Title: Protein changes in human hematopoietic stem cell-derived cultures between day 7 and day 11 of ex vivo culture [1-250 of 501]

Human hematopoietic stem cells were expanded and differentiated ex vivo under erythroid conditions. Cultures at day 11 were compared with cultures at day 7, which covers the progression of erythroid precursors towards later stages of maturation. These primary cultures served as a reference for an immortalized erythroid line that enucleates poorly.

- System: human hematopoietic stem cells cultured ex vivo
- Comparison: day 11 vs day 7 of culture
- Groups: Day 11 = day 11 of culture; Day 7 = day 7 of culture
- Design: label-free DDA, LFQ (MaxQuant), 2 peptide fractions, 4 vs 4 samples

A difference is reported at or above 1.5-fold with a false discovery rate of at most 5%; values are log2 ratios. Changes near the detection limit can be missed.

Of 3176 proteins compared, 251 were higher and 250 lower in “Day 11” than in “Day 7”.

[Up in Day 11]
gene name	protein id	protein	log2 ratio	replicates agreeing
SLC4A1	P02730	Band 3 anion transport protein	+7.9	4/4
EPB42	P16452	Protein 4.2	+7.6	4/4
KANK2	Q63ZY3	KN motif and ankyrin repeat domain-containing protein 2	+7.0	4/4
NUF2	Q9BZD4	Kinetochore protein Nuf2	+4.9	4/4
H1-0	P07305	Histone H1.0	+4.8	4/4
MGST3	O14880	Glutathione S-transferase 3, mitochondrial	+4.5	4/4
ABCB10	Q9NRK6	ATP-binding cassette sub-family B member 10, mitochondrial	+4.4	4/4
SQOR	Q9Y6N5	Sulfide:quinone oxidoreductase, mitochondrial	+4.2	4/4
CTH	P32929	Cystathionine gamma-lyase	+3.9	4/4
HEMGN	Q9BXL5	Hemogen	+3.7	4/4
ATAD2	Q6PL18	ATPase family AAA domain-containing protein 2	+3.6	4/4
NATD1	Q8N6N6	Protein NATD1	+3.6	4/4
NCEH1	Q6PIU2	Neutral cholesterol ester hydrolase 1	+3.5	4/4
TNS1	Q9HBL0	Tensin-1	+3.4	4/4
NPL	Q9BXD5	N-acetylneuraminate lyase	+3.4	3/3
TMOD1	P28289	Tropomodulin-1	+3.3	4/4
GCDH	Q92947	Glutaryl-CoA dehydrogenase, mitochondrial	+3.3	4/4
SELENBP1	Q13228	Methanethiol oxidase	+3.2	4/4
RIPOR1	Q6ZS17	Rho family-interacting cell polarization regulator 1	+3.2	4/4
EHBP1L1	Q8N3D4	EH domain-binding protein 1-like protein 1	+3.1	4/4
ACADS	P16219	Short-chain specific acyl-CoA dehydrogenase, mitochondrial	+3.1	4/4
PC	P11498	Pyruvate carboxylase, mitochondrial	+3.0	4/4
LYZ	P61626	Lysozyme C	+2.9	3/3
AK1	P00568	Adenylate kinase isoenzyme 1	+2.9	4/4
CCDC71L	Q8N9Z2	Coiled-coil domain-containing protein 71L	+2.7	4/4
TOP1	P11387	DNA topoisomerase 1	+2.6	4/4
DARS2	Q6PI48	Aspartate--tRNA ligase, mitochondrial	+2.6	4/4
SLC25A21	Q9BQT8	Mitochondrial 2-oxodicarboxylate carrier	+2.6	4/4
DCAF11	Q8TEB1	DDB1- and CUL4-associated factor 11	+2.6	4/4
ALAD	P13716	Delta-aminolevulinic acid dehydratase	+2.5	4/4
APOBEC3C	Q9NRW3	DNA dC->dU-editing enzyme APOBEC-3C	+2.5	4/4
KIF22	Q14807	Kinesin-like protein KIF22	+2.5	4/4
ATPAF1	Q5TC12	ATP synthase mitochondrial F1 complex assembly factor 1	+2.5	4/4
RHAG	Q02094	Ammonium transporter Rh type A	+2.4	4/4
NUSAP1	Q9BXS6	Nucleolar and spindle-associated protein 1	+2.4	4/4
NFE2	Q16621	Transcription factor NF-E2 45 kDa subunit	+2.4	4/4
ALDH6A1	Q02252	Methylmalonate-semialdehyde/malonate-semialdehyde dehydrogenase [acylating], mitochondrial	+2.4	4/4
HAGH	Q16775	Hydroxyacylglutathione hydrolase, mitochondrial	+2.3	4/4
ZFPM1	Q8IX07	Zinc finger protein ZFPM1	+2.3	4/4
SEPTIN8	Q92599	Septin-8	+2.2	4/4
PRC1	O43663	Protein regulator of cytokinesis 1	+2.2	4/4
TK1	P04183	Thymidine kinase, cytosolic	+2.1	4/4
NEK9	Q8TD19	Serine/threonine-protein kinase Nek9	+2.1	4/4
HMBS	P08397	Porphobilinogen deaminase	+2.1	4/4
SLC2A1	P11166	Solute carrier family 2, facilitated glucose transporter member 1	+2.1	4/4
GCLC	P48506	Glutamate--cysteine ligase catalytic subunit	+2.1	4/4
CIZ1	Q9ULV3	Cip1-interacting zinc finger protein	+2.1	4/4
CLYBL	Q8N0X4	Citramalyl-CoA lyase, mitochondrial	+2.1	4/4
GCAT	O75600	2-amino-3-ketobutyrate coenzyme A ligase, mitochondrial	+2.0	4/4
ANKFY1	Q9P2R3	Rabankyrin-5	+2.0	4/4
QNG1	Q5T6V5	Queuosine 5'-phosphate N-glycosylase/hydrolase	+2.0	4/4
SHCBP1	Q8NEM2	SHC SH2 domain-binding protein 1	+2.0	4/4
MIOS	Q9NXC5	GATOR2 complex protein MIOS	+2.0	4/4
ALDH5A1	P51649	Succinate-semialdehyde dehydrogenase, mitochondrial	+2.0	4/4
PPIG	Q13427	Peptidyl-prolyl cis-trans isomerase G	+1.9	4/4
NRF1	Q16656	Nuclear respiratory factor 1	+1.9	4/4
PSAT1	Q9Y617	Phosphoserine aminotransferase	+1.9	4/4
SMCHD1	A6NHR9	Structural maintenance of chromosomes flexible hinge domain-containing protein 1	+1.9	4/4
NCSTN	Q92542	Nicastrin	+1.9	4/4
OGA	O60502	Protein O-GlcNAcase	+1.9	4/4
BMP2K	Q9NSY1	BMP-2-inducible protein kinase	+1.9	4/4
SCO1	O75880	Protein SCO1 homolog, mitochondrial	+1.9	4/4
FDXR	P22570	NADPH:adrenodoxin oxidoreductase, mitochondrial	+1.8	4/4
CENPV	Q7Z7K6	Centromere protein V	+1.8	3/3
PCK2	Q16822	Phosphoenolpyruvate carboxykinase [GTP], mitochondrial	+1.8	4/4
RAB3IL1	E9PK89	RAB3A interacting protein like 1	+1.8	4/4
IDH2	P48735	Isocitrate dehydrogenase [NADP], mitochondrial	+1.8	4/4
AGFG2	O95081	Arf-GAP domain and FG repeat-containing protein 2	+1.8	4/4
TGM2	P21980	Protein-glutamine gamma-glutamyltransferase 2	+1.8	4/4
ACSS1	Q9NUB1	Acetyl-coenzyme A synthetase 2-like, mitochondrial	+1.7	4/4
ILKAP	Q9H0C8	Integrin-linked kinase-associated serine/threonine phosphatase 2C	+1.7	4/4
SMIM1	B2RUZ4	Small integral membrane protein 1	+1.7	3/3
MMUT	P22033	Methylmalonyl-CoA mutase, mitochondrial	+1.7	4/4
NDC80	O14777	Kinetochore protein NDC80 homolog	+1.7	4/4
NAGK	Q9UJ70	N-acetyl-D-glucosamine kinase	+1.7	4/4
ANP32E	Q9BTT0	Acidic leucine-rich nuclear phosphoprotein 32 family member E	+1.7	4/4
MVD	P53602	Diphosphomevalonate decarboxylase	+1.7	4/4
FECH	P22830	Ferrochelatase, mitochondrial	+1.6	4/4
HMGB2	P26583	High mobility group protein B2	+1.6	4/4
NUP58	Q9BVL2	Nucleoporin p58/p45	+1.6	4/4
CTR9	Q6PD62	RNA polymerase-associated protein CTR9 homolog	+1.6	4/4
KLF13	Q9Y2Y9	Krueppel-like factor 13	+1.6	4/4
SNX9	Q9Y5X1	Sorting nexin-9	+1.6	4/4
GFI1B	Q5VTD9	Zinc finger protein Gfi-1b	+1.6	4/4
PPP4R1	Q8TF05	Serine/threonine-protein phosphatase 4 regulatory subunit 1	+1.6	4/4
GUK1	Q16774	Guanylate kinase	+1.6	4/4
TAL1	P17542	T-cell acute lymphocytic leukemia protein 1	+1.6	4/4
CPOX	P36551	Oxygen-dependent coproporphyrinogen-III oxidase, mitochondrial	+1.6	4/4
CENPF	P49454	Centromere protein F	+1.6	4/4
WNK1	Q9H4A3	Serine/threonine-protein kinase WNK1	+1.6	4/4

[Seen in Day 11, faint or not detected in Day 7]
gene	protein id	protein	replicates detected
CYBRD1	Q53TN4	Plasma membrane ascorbate-dependent reductase CYBRD1	4/4
RAP1GAP	P47736	Rap1 GTPase-activating protein 1	4/4
RNF123	Q5XPI4	E3 ubiquitin-protein ligase RNF123	4/4
TNRC6C/TNRC6A	Q9HCJ0	Trinucleotide repeat-containing gene 6C protein	4/4
SEC14L4	Q9UDX3	SEC14-like protein 4	4/4
WIPI1	Q5MNZ9	WD repeat domain phosphoinositide-interacting protein 1	4/4
ISG20	Q96AZ6	Interferon-stimulated gene 20 kDa protein	4/4
CBLL1	Q75N03	E3 ubiquitin-protein ligase Hakai	4/4
SLC43A1	O75387	Large neutral amino acids transporter small subunit 3	4/4
PAK1	Q13153	Serine/threonine-protein kinase PAK 1	4/4
KIF23	Q02241	Kinesin-like protein KIF23	4/4
RRAGA/RRAGB	Q7L523	Ras-related GTP-binding protein A	4/4
TRIM10	Q9UDY6	Tripartite motif-containing protein 10	4/4
CCND3	P30281	G1/S-specific cyclin-D3	4/4
FAM117A	Q9C073	Protein FAM117A	4/4
SLC25A15	Q9Y619	Mitochondrial ornithine transporter 1	4/4
KIF4A	O95239	Chromosome-associated kinesin KIF4A	4/4
CDKN1B	P46527	Cyclin-dependent kinase inhibitor 1B	4/4
REPS2	Q8NFH8	RalBP1-associated Eps domain-containing protein 2	4/4
NEDD1	Q8NHV4	Protein NEDD1	4/4
ETFDH	Q16134	Electron transfer flavoprotein-ubiquinone oxidoreductase, mitochondrial	4/4
PHOSPHO1	Q8TCT1	Phosphoethanolamine/phosphocholine phosphatase	4/4
RAB8B	Q92930	Ras-related protein Rab-8B	4/4
GPCPD1	Q9NPB8	Glycerophosphocholine phosphodiesterase GPCPD1	4/4
MTIF2	P46199	Translation initiation factor IF-2, mitochondrial	4/4
ACOT1/ACOT2	Q86TX2	Acyl-coenzyme A thioesterase 1	4/4
CAPN2	P17655	Calpain-2 catalytic subunit	4/4
RNGTT	O60942	mRNA-capping enzyme	4/4
ZNF687	Q8N1G0	Zinc finger protein 687	4/4
BCL11A	Q9H165	BCL11 transcription factor A	4/4
VPS26C	O14972	Vacuolar protein sorting-associated protein 26C	4/4
CFH	P08603	Complement factor H	4/4
IKBKB	O14920	Inhibitor of nuclear factor kappa-B kinase subunit beta	4/4
ITGB3BP	Q13352	Centromere protein R	4/4
ATL2	Q8NHH9	Atlastin-2	4/4

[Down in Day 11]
gene name	accession	name	log2 ratio	replicates agreeing
PLEC	Q15149	Plectin	-5.8	4/4
NUP43	Q8NFH3	Nucleoporin Nup43	-4.7	2/2
MAP3K14	Q99558	Mitogen-activated protein kinase kinase kinase 14	-4.3	3/3
SEC23A	Q15436	Protein transport protein Sec23A	-3.8	2/2
RRBP1	Q9P2E9	Ribosome-binding protein 1	-3.6	4/4
RRP12	Q5JTH9	RRP12-like protein	-3.6	4/4
PDLIM1	O00151	PDZ and LIM domain protein 1	-3.5	4/4
HK2	P52789	Hexokinase-2	-3.5	4/4
GRWD1	Q9BQ67	Glutamate-rich WD repeat-containing protein 1	-3.1	4/4
GPX1	P07203	Glutathione peroxidase 1	-3.1	3/3
SSU72	Q9NP77	RNA polymerase II subunit A C-terminal domain phosphatase SSU72	-2.8	4/4
GSTM3	P21266	Glutathione S-transferase Mu 3	-2.6	4/4
CTSC	P53634	Dipeptidyl peptidase 1	-2.6	4/4
CEBPZ	Q03701	CCAAT/enhancer-binding protein zeta	-2.4	4/4
LARP4	Q71RC2	La-related protein 4	-2.4	4/4
GNL2	Q13823	Nucleolar GTP-binding protein 2	-2.3	3/3
TXNDC5	Q8NBS9	Thioredoxin domain-containing protein 5	-2.3	4/4
PSMA5	P28066	Proteasome subunit alpha type-5	-2.3	4/4
CNN2	Q99439	Calponin-2	-2.2	4/4
ZNHIT2	Q9UHR6	Zinc finger HIT domain-containing protein 2	-2.2	3/3
BYSL	Q13895	Bystin	-2.2	4/4
STAT3	A0A7I2V395	Signal transducer and activator of transcription 3	-2.2	4/4
NUDT5	Q9UKK9	ADP-sugar pyrophosphatase	-2.2	4/4
NUFIP2	Q7Z417	FMR1-interacting protein NUFIP2	-2.2	4/4
DDX56	Q9NY93	Probable ATP-dependent RNA helicase DDX56	-2.1	4/4
ARHGDIB	P52566	Rho GDP-dissociation inhibitor 2	-2.1	4/4
NOB1	Q9ULX3	RNA-binding protein NOB1	-2.1	3/3
TIMM13	Q9Y5L4	Mitochondrial import inner membrane translocase subunit Tim13	-2.1	4/4
EEF1D	P29692	Elongation factor 1-delta	-2.0	3/3
PRKCSH	P14314	Glucosidase 2 subunit beta	-2.0	4/4
EIF6	P56537	Eukaryotic translation initiation factor 6	-2.0	4/4
TP53BP1	Q12888	TP53-binding protein 1	-2.0	4/4
GPATCH4	Q5T3I0	G patch domain-containing protein 4	-2.0	2/2
LCP2	Q13094	Lymphocyte cytosolic protein 2	-2.0	4/4
BIN2	Q9UBW5	Bridging integrator 2	-2.0	4/4
RBBP4	Q09028	Histone-binding protein RBBP4	-1.9	4/4
UBL5	Q9BZL1	Ubiquitin-like protein 5	-1.9	4/4
FABP5	Q01469	Fatty acid-binding protein 5	-1.9	4/4
NGDN	Q8NEJ9	Neuroguidin	-1.9	4/4
ZC3H7B	Q9UGR2	Zinc finger CCCH domain-containing protein 7B	-1.9	4/4
UCK2	Q9BZX2	Uridine-cytidine kinase 2	-1.9	3/3
MRPL49	Q13405	Large ribosomal subunit protein mL49	-1.9	4/4
NOP53	Q9NZM5	Ribosome biogenesis protein NOP53	-1.9	4/4
POLR2G	P62487	DNA-directed RNA polymerase II subunit RPB7	-1.9	3/3
GTF2B	Q00403	Transcription initiation factor IIB	-1.9	4/4
NMD3	Q96D46	60S ribosomal export protein NMD3	-1.8	4/4
CLUH	A0A494C0R8	Clustered mitochondria protein homolog	-1.8	4/4
DNPH1	O43598	5-hydroxymethyl-dUMP N-hydrolase	-1.8	4/4
UNC13D	Q70J99	Protein unc-13 homolog D	-1.8	4/4
MIF	P14174	Macrophage migration inhibitory factor	-1.8	4/4
DHX36	Q9H2U1	ATP-dependent DNA/RNA helicase DHX36	-1.8	4/4
XPO5	Q9HAV4	Exportin-5	-1.8	4/4
CSTF2T	Q9H0L4	Cleavage stimulation factor subunit 2 tau variant	-1.8	4/4
NPM1	P06748	Nucleophosmin	-1.7	4/4
IREB2	P48200	Iron-responsive element-binding protein 2	-1.7	2/2
SOD2	P04179	Superoxide dismutase [Mn], mitochondrial	-1.7	3/3
RPAP3	Q9H6T3	RNA polymerase II-associated protein 3	-1.7	4/4
LTV1	Q96GA3	Protein LTV1 homolog	-1.7	4/4
GNG5	P63218	Guanine nucleotide-binding protein G(I)/G(S)/G(O) subunit gamma-5	-1.7	4/4
MARCKSL1	P49006	MARCKS-related protein	-1.7	4/4
STRAP	Q9Y3F4	Serine-threonine kinase receptor-associated protein	-1.6	4/4
LIN7C	Q9NUP9	Protein lin-7 homolog C	-1.6	3/3
WDR36	Q8NI36	WD repeat-containing protein 36	-1.6	3/3
TXLNA	P40222	Alpha-taxilin	-1.6	4/4
ARPP19	P56211	cAMP-regulated phosphoprotein 19	-1.6	3/3
LGALS9/LGALS9C/LGALS9B	O00182	Galectin-9	-1.6	4/4
EIF2B4	Q9UI10	Translation initiation factor eIF2B subunit delta	-1.5	4/4
CORO1A	P31146	Coronin-1A	-1.5	4/4
UBE2N/UBE2NL	P61088	Ubiquitin-conjugating enzyme E2 N	-1.5	4/4
NAP1L1	P55209	Nucleosome assembly protein 1-like 1	-1.5	4/4
SERPINB1	P30740	Leukocyte elastase inhibitor	-1.5	4/4
DRG2	P55039	Developmentally-regulated GTP-binding protein 2	-1.5	3/3
SNRPF	P62306	Small nuclear ribonucleoprotein F	-1.5	4/4
OGFOD1	Q8N543	Prolyl 3-hydroxylase OGFOD1	-1.5	4/4
GEMIN5	Q8TEQ6	Gem-associated protein 5	-1.5	4/4
UTP18	Q9Y5J1	U3 small nucleolar RNA-associated protein 18 homolog	-1.5	3/3
NOL11	Q9H8H0	Nucleolar protein 11	-1.5	4/4
NOP16	Q9Y3C1	Nucleolar protein 16	-1.5	4/4
PFKP	Q01813	ATP-dependent 6-phosphofructokinase, platelet type	-1.4	4/4
CCDC86	Q9H6F5	Coiled-coil domain-containing protein 86	-1.4	4/4
RLIG1	Q8N999	RNA ligase 1	-1.4	4/4
PHB1	P35232	Prohibitin 1	-1.4	4/4
NAT10	Q9H0A0	RNA cytidine acetyltransferase	-1.4	4/4
IMP3	Q9NV31	U3 small nucleolar ribonucleoprotein protein IMP3	-1.4	4/4
ELOC	Q15369	Elongin-C	-1.4	4/4
NOC4L	Q9BVI4	Nucleolar complex protein 4 homolog	-1.4	4/4
ABCF2	Q9UG63	ATP-binding cassette sub-family F member 2	-1.4	4/4
PRRC2C	Q9Y520	Protein PRRC2C	-1.4	4/4
LSM2	Q9Y333	U6 snRNA-associated Sm-like protein LSm2	-1.4	4/4
HEATR1	Q9H583	HEAT repeat-containing protein 1	-1.4	4/4

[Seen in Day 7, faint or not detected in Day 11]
symbol	accession	protein	replicates detected
PLIN2	Q99541	Perilipin-2	4/4
FHL3	Q13643	Four and a half LIM domains protein 3	4/4
AAMP	Q13685	Angio-associated migratory cell protein	4/4
CMC2	Q9NRP2	COX assembly mitochondrial protein 2 homolog	4/4
DIP2B	Q9P265	Disco-interacting protein 2 homolog B	4/4
CBFB	Q13951	Core-binding factor subunit beta	4/4
SLC25A20	O43772	Mitochondrial carnitine/acylcarnitine carrier protein	4/4
COG7	P83436	Conserved oligomeric Golgi complex subunit 7	4/4
DDX51	Q8N8A6	ATP-dependent RNA helicase DDX51	4/4
CBFA2T3	O75081	Protein CBFA2T3	4/4
ANAPC5	Q9UJX4	Anaphase-promoting complex subunit 5	4/4
ERCC6L	Q2NKX8	DNA excision repair protein ERCC-6-like	4/4
EPB41L2	O43491	Band 4.1-like protein 2	4/4
DCTPP1	Q9H773	dCTP pyrophosphatase 1	4/4
GRB2	P62993	Growth factor receptor-bound protein 2	4/4
PTER	Q96BW5	N-acetyltaurine hydrolase	4/4
MRPL16	Q9NX20	Large ribosomal subunit protein uL16m	4/4
LRRC58	Q96CX6	Leucine-rich repeat-containing protein 58	4/4
LNPEP	Q9UIQ6	Leucyl-cystinyl aminopeptidase	4/4
POP1	Q99575	Ribonucleases P/MRP protein subunit POP1	4/4
BAG3	O95817	BAG family molecular chaperone regulator 3	4/4
USP36	Q9P275	Ubiquitin carboxyl-terminal hydrolase 36	4/4
WTAP	Q15007	Pre-mRNA-splicing regulator WTAP	4/4
AP3S1	Q92572	AP-3 complex subunit sigma-1	4/4
SMAP1	Q8IYB5	Stromal membrane-associated protein 1	4/4
APP	P05067	Amyloid-beta precursor protein	4/4
TAMM41	Q96BW9	Phosphatidate cytidylyltransferase, mitochondrial	4/4
MRM3	Q9HC36	rRNA methyltransferase 3, mitochondrial	4/4
INTS2	Q9H0H0	Integrator complex subunit 2	4/4
SUDS3	Q9H7L9	Sin3 histone deacetylase corepressor complex component SDS3	4/4
C5orf22	Q49AR2	UPF0489 protein C5orf22	4/4
EML4	Q9HC35	Echinoderm microtubule-associated protein-like 4	4/4
CFL2	Q9Y281	Cofilin-2	4/4
BLOC1S2	Q6QNY1	Biogenesis of lysosome-related organelles complex 1 subunit 2	4/4
GRK6/GRK5	P43250	G protein-coupled receptor kinase 6	4/4

Red cell membrane proteins rise strongly, namely band 3, protein 4.2 and tropomodulin-1, together with the heme pathway proteins UROD and ABCB10 and the erythroid proteins hemogen and TRIM10, as erythroid maturation would predict. Ribosome biogenesis factors such as GRWD1, BYSL, NOB1 and DDX56 decline. Lysozyme also rises, which suggests the culture contains some myeloid cells.